**sum2, Protein sum2, Schizosaccharomyces pombe [Q9HGL3]**

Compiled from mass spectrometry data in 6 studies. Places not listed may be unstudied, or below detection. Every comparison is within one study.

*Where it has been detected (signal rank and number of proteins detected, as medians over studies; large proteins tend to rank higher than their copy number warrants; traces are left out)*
• cultured cells | no. 820 of 1800 (4 studies, 530 to 1000)

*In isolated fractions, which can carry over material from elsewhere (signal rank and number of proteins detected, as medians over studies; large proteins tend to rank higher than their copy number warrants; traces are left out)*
• cultured cells, culture medium | no. 610 of 2800 (1 study)

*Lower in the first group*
• Schizosaccharomyces pombe whole-cell lysates | phosphate-free medium for 24 h vs before starvation | 2-fold
• culture medium of Schizosaccharomyces pombe cells grown in defined synthetic medium for 12 h | phosphate starvation for 12 h vs phosphate-replete medium | 1.6-fold (n=3)